Title: Saccharomyces cerevisiae GRX8 (Glutaredoxin-8)

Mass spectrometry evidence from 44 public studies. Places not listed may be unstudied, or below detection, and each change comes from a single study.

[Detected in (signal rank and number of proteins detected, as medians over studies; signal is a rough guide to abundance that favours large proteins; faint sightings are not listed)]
  cultured cells: #1200 of 3200 (39 studies, middle half 920 to 2000)

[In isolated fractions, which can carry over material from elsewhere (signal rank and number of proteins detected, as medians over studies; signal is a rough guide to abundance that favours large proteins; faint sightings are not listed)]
  cultured cells, mitochondria: #990 of 4100 (1 study)

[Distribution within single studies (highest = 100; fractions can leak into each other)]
  fractions of cultured cells: carbonate-washed membranes 100, crude membranes 80, whole 57, ER membranes, Rtn1 immunoisolation 31
  fractions of cultured cells: 30 kDa filter retentate 100, 100 kDa filter retentate 24, 50 kDa filter retentate 19

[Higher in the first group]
  psr1 psr2 double deletion vs wild type [Saccharomyces cerevisiae P1 strain colonies grown 4 days on GMA medium]: 1.9x (n=3)
  tunicamycin (4 h) vs untreated [wild-type Saccharomyces cerevisiae cells grown in SCD medium]: 1.5x (n=4)
  tunicamycin (4 h) vs untreated, in rpn4 deletion cells [wild-type Saccharomyces cerevisiae cells grown in SCD medium]: 1.6x (n=4)
  nitrogen limitation (C/N 30) vs carbon limitation [Saccharomyces cerevisiae chemostat cultures at dilution rate 0.2 per hour]: 2.3x (n=2)
  nitrogen limitation (C/N 50) vs carbon limitation [Saccharomyces cerevisiae chemostat cultures at dilution rate 0.2 per hour]: 3.2x (n=2)
  nitrogen limitation (C/N 115) vs carbon limitation [Saccharomyces cerevisiae chemostat cultures at dilution rate 0.2 per hour]: 3x (n=2)
  NatB catalytic subunit (naa20) knockout vs wild type, both in synthetic complete medium at 30 °C [BY4741 yeast cells]: 2.1x (n=4)
  42 °C for 60 min vs 25 °C, Hsf1-depleted Msn2/4-deleted cells [Saccharomyces cerevisiae cells]: 2.8x (n=3)
  37 °C for 60 min vs 25 °C, Hsf1-depleted Msn2/4-deleted cells [Saccharomyces cerevisiae cells]: 3.6x (n=3)
  Hsf1 depletion with Msn2/Msn4 deletion vs wild type, at 37 °C for 60 min [Saccharomyces cerevisiae cells]: 2.9x (n=2)
  Hsf1 depletion with Msn2/Msn4 deletion vs wild type, at 42 °C for 60 min [Saccharomyces cerevisiae cells]: 7x (n=3)
  desiccated and rehydrated soluble fraction vs total lysate [clarified lysate of Saccharomyces cerevisiae BY4742 cells from log-phase culture]: 2x (n=3)

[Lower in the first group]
  12 °C vs 30 °C [Saccharomyces cerevisiae bioethanol strain Ethanol Red grown in anaerobic glucose-limited chemostats]: 5.2x (n=3)
  oleate vs glucose as carbon source [whole cells of Saccharomyces cerevisiae strain BY4741]: 3.7x (n=4)